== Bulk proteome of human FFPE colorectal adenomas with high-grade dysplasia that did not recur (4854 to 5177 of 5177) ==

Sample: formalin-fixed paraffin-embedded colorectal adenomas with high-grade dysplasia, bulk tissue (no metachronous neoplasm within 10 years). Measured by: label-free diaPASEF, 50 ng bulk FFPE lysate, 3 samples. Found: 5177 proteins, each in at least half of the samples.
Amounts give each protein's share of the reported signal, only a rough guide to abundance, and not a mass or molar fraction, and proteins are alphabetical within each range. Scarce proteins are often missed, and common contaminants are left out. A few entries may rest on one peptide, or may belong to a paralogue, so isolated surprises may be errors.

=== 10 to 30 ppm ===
Mitochondrial potassium channel ATP-binding subunit (ABCB8) [Q9NUT2]; tRNA endonuclease ANKZF1 (ANKZF1) [Q9H8Y5]; Anthrax toxin receptor 2 (ANTXR2) [P58335]; AP-1 complex subunit mu-1 (AP1M1) [Q9BXS5]; AP-4 complex subunit mu-1 (AP4M1) [C9JWL4]; Rho guanine nucleotide exchange factor 40 (ARHGEF40) [Q8TER5]; AT-rich interactive domain-containing protein 2 (ARID2) [Q68CP9]; E3 ubiquitin-protein ligase ARIH1 (ARIH1) [Q9Y4X5]; Activating transcription factor 7-interacting protein 1 (ATF7IP) [Q6VMQ6]; Beta-1,4-galactosyltransferase 5 (B4GALT5) [O43286]; B-cell CLL/lymphoma 9 protein (BCL9) [O00512]; Transcription factor BTF3 homolog 4 (BTF3L4) [Q96K17]; Chondroitin sulfate synthase 2 (CHPF) [Q8IZ52]; FAST kinase domain-containing protein 1, mitochondrial (FASTKD1) [Q53R41]; Glucosamine 6-phosphate N-acetyltransferase (GNPNAT1) [G3V4W4]; HLA class I histocompatibility antigen, alpha chain F (HLA-F) [P30511]; Keratinocyte-associated protein 3 (KRTCAP3) [Q53RY4]; Histone-lysine N-methyltransferase MECOM (MECOM) [Q03112].
NADH-ubiquinone oxidoreductase chain 2 (MT-ND2) [P03891]; N-alpha-acetyltransferase 30 (NAA30) [Q147X3]; Nicotinamide N-methyltransferase (NNMT) [P40261]; H/ACA ribonucleoprotein complex subunit 3 (NOP10) [Q9NPE3]; Endonuclease III-like protein 1 (NTHL1) [P78549]; PAN2-PAN3 deadenylation complex catalytic subunit PAN2 (PAN2) [Q504Q3]; Serine/threonine-protein kinase N1 (PKN1) [Q16512]; Polyisoprenoid diphosphate/phosphate phosphohydrolase PLPP6 (PLPP6) [Q8IY26]; Pogo transposable element with ZNF domain (POGZ) [Q7Z3K3]; Proteasome assembly chaperone 2 (PSMG2) [Q969U7]; Ras-related protein Rab-20 (RAB20) [Q9NX57]; Rab5 GDP/GTP exchange factor (RABGEF1) [Q9UJ41]; Ras-related protein Rap-2b (RAP2B) [P61225]; RAS protein activator like-3 (RASAL3) [Q86YV0]; Reticulophagy regulator 2 (RETREG2) [Q8NC44]; Regulatory-associated protein of mTOR (RPTOR) [Q8N122]; Protein SCO1 homolog, mitochondrial (SCO1) [O75880]; Stromal cell-derived factor 2 (SDF2) [Q99470].
Serine dehydratase-like (SDSL) [Q96GA7]; Gamma-synuclein (SNCG) [O76070]; STE20/SPS1-related proline-alanine-rich protein kinase (STK39) [Q9UEW8]; Thyroid receptor-interacting protein 11 (TRIP11) [Q15643]; U3 small nucleolar RNA-associated protein 6 homolog (UTP6) [Q9NYH9]; WD repeat-containing protein 7 (WDR7) [Q9Y4E6]; Zinc finger protein-like 1 (ZFPL1) [O95159]; Zinc-regulated GTPase metalloprotein activator 1A (ZNG1A) [Q9BRT8].

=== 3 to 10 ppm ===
APOBEC1 complementation factor (A1CF) [Q9NQ94]; ATP-binding cassette sub-family C member 4 (ABCC4) [O15439]; Tyrosine-protein kinase ABL1 (ABL1) [P00519]; Peroxisomal acyl-coenzyme A oxidase 3 (ACOX3) [O15254]; Lysophosphatidic acid phosphatase type 6 (ACP6) [Q9NPH0]; Long-chain-fatty-acid--CoA ligase 4 (ACSL4) [O60488]; ADP-dependent glucokinase (ADPGK) [Q9BRR6]; Arf-GAP with GTPase, ANK repeat and PH domain-containing protein 1 (AGAP1) [E7EUN2]; Arf-GAP with GTPase, ANK repeat and PH domain-containing protein 3 (AGAP3) [Q96P47]; S-adenosylhomocysteine hydrolase-like protein 1 (AHCYL1) [O43865]; Aryl hydrocarbon receptor (AHR) [P35869]; Axin interactor, dorsalization-associated protein (AIDA) [Q96BJ3]; A-kinase anchor protein 8 (AKAP8) [O43823].
Mitochondrial 10-formyltetrahydrofolate dehydrogenase (ALDH1L2) [Q3SY69]; GDP-Man:Man(3)GlcNAc(2)-PP-Dol alpha-1,2-mannosyltransferase (ALG11) [Q2TAA5]; E3 ubiquitin-protein ligase AMFR (AMFR) [Q9UKV5]; Aminomethyltransferase, mitochondrial (AMT) [P48728]; Anaphase-promoting complex subunit 2 (ANAPC2) [Q9UJX6]; Ankyrin repeat domain-containing protein 13A (ANKRD13A) [Q8IZ07]; AP-5 complex subunit sigma-1 (AP5S1) [Q9NUS5]; Methylthioribulose-1-phosphate dehydratase (APIP) [Q96GX9]; Apolipoprotein L2 (APOL2) [J3KQL8]; Rho guanine nucleotide exchange factor 10-like protein (ARHGEF10L) [Q9HCE6]; Rho guanine nucleotide exchange factor 11 (ARHGEF11) [O15085]; Armadillo repeat-containing protein 8 (ARMC8) [Q8IUR7]; Arylsulfatase A (ARSA) [P15289].
Arf-GAP with SH3 domain, ANK repeat and PH domain-containing protein 2 (ASAP2) [O43150]; ASNSD1 upstream open reading frame protein (ASDURF) [L0R819]; Asporin (ASPN) [Q9BXN1]; Autophagy-related protein 2 homolog B (ATG2B) [Q96BY7]; Calcium-transporting ATPase type 2C member 2 (ATP2C2) [O75185]; ATP synthase mitochondrial F1 complex assembly factor 1 (ATPAF1) [Q5TC12]; Azurocidin (AZU1) [P20160]; Beta-secretase 2 (BACE2) [Q9Y5Z0]; BAR/IMD domain-containing adapter protein 2 (BAIAP2) [Q9UQB8]; Apoptosis regulator Bcl-2 (BCL2) [P10415]; BET1 homolog (BET1) [O15155]; Bisphosphoglycerate mutase (BPGM) [P07738]; Integrator complex assembly factor BRAT1 (BRAT1) [Q6PJG6].
Bromodomain-containing protein 1 (BRD1) [O95696]; B box and SPRY domain-containing protein (BSPRY) [Q5W0U4]; Protein BUD31 homolog (BUD31) [P41223]; Uncharacterized protein C1orf122 (C1orf122) [Q6ZSJ8]; C1S [A0A087X232]; CDK2-associated and cullin domain-containing protein 1 (CACUL1) [Q86Y37]; Caspase 7 (CASP7) [A0A0A0MRL7]; Cyclin-T1 (CCNT1) [O60563]; CD109 antigen (CD109) [Q6YHK3]; Serine/threonine-protein kinase MRCK alpha (CDC42BPA) [Q5VT25]; Serine/threonine-protein kinase MRCK gamma (CDC42BPG) [Q6DT37]; Cdc42 effector protein 1 (CDC42EP1) [Q00587]; Cystic fibrosis transmembrane conductance regulator (CFTR) [P13569].
Chromodomain-helicase-DNA-binding protein 2 (CHD2) [O14647]; Protein capicua homolog (CIC) [I3L2J0]; Claudin-2 (CLDN2) [P57739]; Tetranectin (CLEC3B) [P05452]; CAP-Gly domain-containing linker protein 2 (CLIP2) [Q9UDT6]; Cap-specific mRNA (nucleoside-2'-O-)-methyltransferase 1 (CMTR1) [Q8N1G2]; CB1 cannabinoid receptor-interacting protein 1 (CNRIP1) [B8ZZB8]; Contactin-3 (CNTN3) [Q9P232]; Coilin (COIL) [P38432]; Polycomb complex protein BMI-1 (COMMD3-BMI1) [R4GMX3]; Catechol O-methyltransferase domain-containing protein 1 (COMTD1) [Q86VU5]; Rootletin (CROCC) [Q5TZA2]; Beta-catenin-interacting protein 1 (CTNNBIP1) [Q9NSA3].
DNA fragmentation factor subunit beta (DFFB) [O76075]; Dehydrogenase/reductase SDR family member 4 (DHRS4) [Q9BTZ2]; Putative pre-mRNA-splicing factor ATP-dependent RNA helicase DHX32 (DHX32) [Q7L7V1]; Dystrophin (DMD) [P11532]; DmX-like protein 1 (DMXL1) [Q9Y485]; Dynein axonemal assembly factor 10 (DNAAF10) [Q96MX6]; DnaJ homolog subfamily A member 4 (DNAJA4) [Q8WW22]; Enoyl-CoA hydratase domain-containing protein 2, mitochondrial (ECHDC2) [Q86YB7]; Enoyl-CoA delta isomerase 2 (ECI2) [O75521]; Evolutionarily conserved signaling intermediate in Toll pathway, mitochondrial (ECSIT) [Q9BQ95]; Engulfment and cell motility protein 2 (ELMO2) [Q96JJ3]; EMILIN-2 (EMILIN2) [Q9BXX0]; 3'-5' exoribonuclease 1 (ERI1) [Q8IV48].
Exocyst complex component 6 (EXOC6) [Q8TAG9]; Exosome complex component RRP42 (EXOSC7) [Q15024]; Fatty acid 2-hydroxylase (FA2H) [Q7L5A8]; Protein FAM107B (FAM107B) [Q9H098]; Protein FAM177A1 (FAM177A1) [Q8N128]; Protein FAM8A1 (FAM8A1) [Q9UBU6]; Protein FAM98A (FAM98A) [Q8NCA5]; FAST kinase domain-containing protein 2, mitochondrial (FASTKD2) [Q9NYY8]; IgG receptor FcRn large subunit p51 (FCGRT) [P55899]; Acyl-coenzyme A diphosphatase FITM2 (FITM2) [Q8N6M3]; FAD synthase (FLAD1) [Q8NFF5]; Ketosamine-3-kinase (FN3KRP) [Q9HA64]; Formin-binding protein 4 (FNBP4) [Q8N3X1].
Protein FRG1 (FRG1) [Q14331]; Geranylgeranyl pyrophosphate synthase (GGPS1) [O95749]; Glutathione hydrolase 5 proenzyme (GGT5) [P36269]; ARF GTPase-activating protein GIT2 (GIT2) [Q14161]; mRNA export factor GLE1 (GLE1) [Q53GS7]; Guanine nucleotide-binding protein G(i) subunit alpha-1 (GNAI1) [P63096]; Guanine nucleotide-binding protein G(o) subunit alpha (GNAO1) [P09471]; Nucleolar GTP-binding protein 2 (GNL2) [Q13823]; Glutathione S-transferase Mu 4 (GSTM4) [Q03013]; General transcription factor IIE subunit 1 (GTF2E1) [P29083]; Transcription initiation factor IIE subunit beta (GTF2E2) [P29084]; Histone deacetylase 3 (HDAC3) [O15379]; Homocysteine-responsive endoplasmic reticulum-resident ubiquitin-like domain member 1 protein (HERPUD1) [Q15011].
Protein Hikeshi (HIKESHI) [Q53FT3]; Hexokinase HKDC1 (HKDC1) [Q2TB90]; Protein Hook homolog 3 (HOOK3) [Q86VS8]; Heat shock 70 kDa protein 13 (HSPA13) [P48723]; Intercellular adhesion molecule 1 (ICAM1) [P05362]; Interferon gamma receptor 1 (IFNGR1) [P15260]; Immunoglobulin heavy variable 1-18 (IGHV1-18) [A0A0C4DH31]; Immunoglobulin heavy variable 1/OR15-1 (non-functional) (IGHV1OR15-1) [A0A075B7D0]; Inositol polyphosphate 1-phosphatase (INPP1) [P49441]; Phosphatidylinositol 3,4,5-trisphosphate 5-phosphatase 2 (INPPL1) [O15357]; IQ motif and ankyrin repeat domain-containing protein 1 (IQANK1) [A8MXQ7]; Inositol 1,4,5-triphosphate receptor associated 1 (IRAG1) [Q9Y6F6]; Probable E3 ubiquitin-protein ligase IRF2BPL (IRF2BPL) [Q9H1B7].
Interferon-stimulated gene 20 kDa protein (ISG20) [Q96AZ6]; Inositol 1,4,5-trisphosphate-gated calcium channel ITPR1 (ITPR1) [Q14643]; Uncharacterized protein (J3KR12); Protein jagunal homolog 1 (JAGN1) [Q8N5M9]; Kalirin (KALRN) [H7BXZ5]; Histone acetyltransferase KAT7 (KAT7) [O95251]; ER lumen protein-retaining receptor 1 (KDELR1) [P24390]; Krueppel-like factor 13 (KLF13) [Q9Y2Y9]; Krueppel-like factor 4 (KLF4) [O43474]; Dolichyl-diphosphooligosaccharide--protein glycosyltransferase subunit KCP2 (KRTCAP2) [Q8N6L1]; Legumain (LGMN) [Q99538]; Protein LLP homolog (LLPH) [Q9BRT6]; Serine/threonine-protein kinase LMTK2 (LMTK2) [Q8IWU2].
Transcription factor MafF (MAFF) [Q9ULX9]; Mitogen-activated protein kinase kinase kinase 20 (MAP3K20) [Q9NYL2]; Mediator of RNA polymerase II transcription subunit 16 (MED16) [Q9Y2X0]; tRNA (guanine-N(7)-)-methyltransferase (METTL1) [Q9UBP6]; Microfibril-associated glycoprotein 4 (MFAP4) [P55083]; Mitofusin-2 (MFN2) [O95140]; MLX-interacting protein (MLXIP) [Q9HAP2]; C-type mannose receptor 2 (MRC2) [Q9UBG0]; MRG/MORF4L-binding protein (MRGBP) [Q9NV56]; Large ribosomal subunit protein uL30m (MRPL30) [Q8TCC3]; Large ribosomal subunit protein bL32m (MRPL32) [Q9BYC8]; Large ribosomal subunit protein mL65 (MRPS30) [Q9NP92]; Small ribosomal subunit protein mS35 (MRPS35) [P82673].
Mitochondrial fission process protein 1 (MTFP1) [Q9UDX5]; Myeloid differentiation primary response protein MyD88 (MYD88) [Q99836]; Myosin light chain 4 (MYL4) [P12829]; Mitotic-spindle organizing protein 2A (MZT2A) [Q6P582]; Neutrophil cytosol factor 1 (NCF1) [P14598]; Neutrophil cytosol factor 4 (NCF4) [Q15080]; NCK-interacting protein with SH3 domain (NCKIPSD) [Q9NZQ3]; NADH dehydrogenase [ubiquinone] 1 beta subcomplex subunit 7 (NDUFB7) [P17568]; NADH dehydrogenase [ubiquinone] iron-sulfur protein 6, mitochondrial (NDUFS6) [O75380]; Serine/threonine-protein kinase Nek7 (NEK7) [Q8TDX7]; Non-homologous end-joining factor 1 (NHEJ1) [Q9H9Q4]; Notchless protein homolog 1 (NLE1) [Q9NVX2]; Nucleolar protein 10 (NOL10) [Q9BSC4].
Nucleolar protein 16 (NOP16) [Q9Y3C1]; NPC intracellular cholesterol transporter 1 (NPC1) [O15118]; Nuclear receptor 2C2-associated protein (NR2C2AP) [Q86WQ0]; NXPE family member 4 (NXPE4) [Q6UWF7]; Origin recognition complex subunit 5 (ORC5) [O43913]; Oxysterol-binding protein-related protein 2 (OSBPL2) [Q9H1P3]; Oxysterol-binding protein-related protein 3 (OSBPL3) [Q9H4L5]; Esterase OVCA2 (OVCA2) [Q8WZ82]; p21-activated protein kinase-interacting protein 1 (PAK1IP1) [Q9NWT1]; Procollagen C-endopeptidase enhancer 1 (PCOLCE) [Q15113]; cGMP-specific 3',5'-cyclic phosphodiesterase (PDE5A) [O76074]; Phosphorylated adapter RNA export protein (PHAX) [Q9H814]; Polyhomeotic-like protein 3 (PHC3) [Q8NDX5].
Phosphorylase b kinase regulatory subunit beta (PHKB) [Q93100]; Phosphatidylinositol 4-kinase type 2-alpha (PI4K2A) [Q9BTU6]; Phosphoinositide 3-kinase regulatory subunit 4 (PIK3R4) [Q99570]; Phosphatidylinositol transfer protein alpha isoform (PITPNA) [Q00169]; Membrane-associated phosphatidylinositol transfer protein 1 (PITPNM1) [O00562]; Pyruvate kinase PKLR (PKLR) [P30613]; Cytosolic phospholipase A2 zeta (PLA2G4F) [Q68DD2]; 1-phosphatidylinositol 4,5-bisphosphate phosphodiesterase delta-1 (PLCD1) [P51178]; 1-phosphatidylinositol 4,5-bisphosphate phosphodiesterase delta-3 (PLCD3) [Q8N3E9]; PLEC [E9PKG0]; Pleckstrin homology domain-containing family G member 3 (PLEKHG3) [A1L390]; Phospholipid transfer protein (PLTP) [P55058]; Podocan (PODN) [Q7Z5L7].
Liprin-beta-1 (PPFIBP1) [Q86W92]; Protein phosphatase 1 regulatory subunit 14B (PPP1R14B) [Q96C90]; PML-RARA-regulated adapter molecule 1 (PRAM1) [Q96QH2]; Proline-rich protein PRCC (PRCC) [Q92733]; Prominin-1 (PROM1) [O43490]; Proline-rich protein 15 (PRR15) [Q8IV56]; Prostamide/prostaglandin F synthase (PRXL2B) [Q8TBF2]; Phosphatidylglycerophosphatase and protein-tyrosine phosphatase 1 (PTPMT1) [Q8WUK0]; PTPRJ [A0A087WVC6]; protein-tyrosine-phosphatase (PTPRM) [E7EPS8]; Peroxidasin homolog (PXDN) [Q92626]; Probable RNA-binding protein 19 (RBM19) [Q9Y4C8]; Telomere-associated protein RIF1 (RIF1) [Q5UIP0].
Ras and Rab interactor 3 (RIN3) [Q8TB24]; Ribonuclease H2 subunit A (RNASEH2A) [O75792]; 2-5A-dependent ribonuclease (RNASEL) [Q05823]; Rho-associated protein kinase 1 (ROCK1) [Q13464]; Ras-related protein R-Ras2 (RRAS2) [P62070]; Ribosomal RNA-processing protein 7 homolog A (RRP7A) [Q9Y3A4]; Ribosomal RNA-processing protein 8 (RRP8) [O43159]; Sentrin-specific protease 3 (SENP3) [Q9H4L4]; Septin-4 (SEPTIN4) [O43236]; Glia-derived nexin (SERPINE2) [P07093]; SH2B adapter protein 1 (SH2B1) [Q9NRF2]; Leucine-rich repeat protein SHOC-2 (SHOC2) [Q9UQ13]; Protein Shroom1 (SHROOM1) [Q2M3G4].
Solute carrier family 12 member 6 (SLC12A6) [Q9UHW9]; Neutral amino acid transporter A (SLC1A4) [P43007]; Sulfate transporter (SLC26A2) [P50443]; Solute carrier family 26 member 6 (SLC26A6) [Q9BXS9]; Acetyl-coenzyme A transporter 1 (SLC33A1) [O00400]; CMP-sialic acid transporter (SLC35A1) [P78382]; Solute carrier family 35 member A2 (SLC35A2) [B4DE15]; Spermine oxidase (SMOX) [Q9NWM0]; Ankyrin repeat domain-containing protein SOWAHC (SOWAHC) [Q53LP3]; Spastin (SPAST) [Q9UBP0]; StAR-related lipid transfer protein 5 (STARD5) [Q9NSY2]; Serine/threonine-protein kinase 38-like (STK38L) [Q9Y2H1]; Syntaxin-16 (STX16-NPEPL1) [H3BU86].
Serine/threonine/tyrosine-interacting-like protein 2 (STYXL2) [Q5VZP5]; Synaptotagmin-like protein 4 (SYTL4) [Q96C24]; SUZ RNA-binding domain-containing (SZRD1) [Q7Z422]; Tumor-associated calcium signal transducer 2 (TACSTD2) [P09758]; Transcription initiation factor TFIID subunit 4 (TAF4) [O00268]; Transcription initiation factor TFIID subunit 5 (TAF5) [Q15542]; Transcription initiation factor TFIID subunit 6 (TAF6) [P49848]; Transcription initiation factor TFIID subunit 8 (TAF8) [Q7Z7C8]; Transcription initiation factor TFIID subunit 9 (TAF9) [Q16594]; Phosphatidate cytidylyltransferase, mitochondrial (TAMM41) [Q96BW9]; tRNA (guanosine(18)-2'-O)-methyltransferase TARBP1 (TARBP1) [Q13395]; TBC1 domain family member 2B (TBC1D2B) [Q9UPU7]; Transcription factor 20 (TCF20) [Q9UGU0].
Transcobalamin-1 (TCN1) [P20061]; Telomeric repeat-binding factor 2 (TERF2) [Q15554]; Alpha-globin transcription factor CP2 (TFCP2) [Q12800]; THO complex subunit 7 (THOC7) [Q6I9Y2]; Cytotoxic granule associated RNA binding protein TIA1 (TIA1) [P31483]; TLCD4-RWDD3 readthrough (TLCD4-RWDD3) [S4R434]; Bax inhibitor 1 (TMBIM6) [P55061]; Transmembrane protein 128 (TMEM128) [Q5BJH2]; Transmembrane protein 168 (TMEM168) [Q9H0V1]; Tumor protein D53 (TPD52L1) [Q16890]; Targeting protein for Xklp2 (TPX2) [Q9ULW0]; Zinc finger protein RFP (TRIM27) [P14373]; E3 ubiquitin-protein ligase TRIM33 (TRIM33) [Q9UPN9].
tRNA 2'-phosphotransferase 1 (TRPT1) [Q86TN4]; Testis-specific Y-encoded-like protein 1 (TSPYL1) [Q9H0U9]; Tuftelin (TUFT1) [Q9NNX1]; Thioredoxin domain-containing protein 9 (TXNDC9) [O14530]; (E3-independent) E2 ubiquitin-conjugating enzyme (UBE2O) [Q9C0C9]; Ubiquitin-protein ligase E3B (UBE3B) [Q7Z3V4]; Ubiquitin carboxyl-terminal hydrolase 28 (USP28) [Q96RU2]; Ubiquitin carboxyl-terminal hydrolase 43 (USP43) [Q70EL4]; U3 small nucleolar RNA-associated protein 15 homolog (UTP15) [Q8TED0]; Vesicle-associated membrane protein 2 (VAMP2) [P63027]; Vesicle-associated membrane protein 7 (VAMP7) [P51809]; Vitamin K epoxide reductase complex subunit 1-like protein 1 (VKORC1L1) [Q8N0U8]; Vacuolar protein sorting-associated protein 37C (VPS37C) [A5D8V6].
Syndetin (VPS50) [Q96JG6]; WASH complex subunit 2A (WASHC2A) [Q641Q2]; WASH complex subunit 3 (WASHC3) [Q9Y3C0]; WD repeat-containing protein 37 (WDR37) [Q9Y2I8]; WD repeat-containing protein 55 (WDR55) [Q9H6Y2]; WD repeat-containing protein 75 (WDR75) [Q8IWA0]; WD repeat-containing protein 81 (WDR81) [Q562E7]; WD repeat-containing protein 82 (WDR82) [Q6UXN9]; Xaa-Pro aminopeptidase 3 (XPNPEP3) [Q9NQH7]; Exportin-6 (XPO6) [Q96QU8]; Protein YIF1A (YIF1A) [O95070]; Protein archease (ZBTB8OS) [Q8IWT0]; Zinc finger FYVE domain-containing protein 16 (ZFYVE16) [Q7Z3T8].
Zinc finger CCCH-type with G patch domain-containing protein (ZGPAT) [Q8N5A5]; Zinc finger protein 629 (ZNF629) [Q9UEG4]; Zinc finger protein 787 (ZNF787) [Q6DD87].

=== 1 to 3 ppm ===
Ephrin type-A receptor 1 (EPHA1) [P21709]; Steroid hormone receptor ERR1 (ESRRA) [P11474]; [Pyruvate dehydrogenase (acetyl-transferring)] kinase isozyme 2, mitochondrial (PDK2) [Q15119]; Zinc finger protein 579 (ZNF579) [Q8NAF0].